Title: p,p'-DDE

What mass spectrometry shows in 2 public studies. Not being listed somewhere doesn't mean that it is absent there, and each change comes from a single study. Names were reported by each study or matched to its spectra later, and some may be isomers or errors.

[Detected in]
visceral adipose tissue (Homo sapiens): 1 study
liver (Homo sapiens): 1 study
subcutaneous adipose tissue (Homo sapiens): 1 study
blood serum (Homo sapiens): 1 study

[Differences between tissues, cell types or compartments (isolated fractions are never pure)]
Homo sapiens | liver vs visceral adipose tissue | 7.3x lower (n=11)